# Danio rerio tsn – Translin

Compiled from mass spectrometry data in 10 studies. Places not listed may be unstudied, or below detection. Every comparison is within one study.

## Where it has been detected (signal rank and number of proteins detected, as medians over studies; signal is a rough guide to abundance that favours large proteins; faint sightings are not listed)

  sperm  #600 of 4700 (1 study)
  testis  #300 of 1100 (1 study)
  gastrointestinal tract  #640 of 1700 (1 study)
  liver  #1700 of 5200 (1 study)
  ventricle  #1800 of 5000 (1 study)
  atrium  #1900 of 5300 (1 study)
  embryo  #1400 of 2700 (2 studies, 1100 to 1700)
  larval trunk  #2200 of 5700 (1 study)
  eye  #1800 of 2700 (1 study)
  PAC2 cells  #3800 of 6400 (1 study)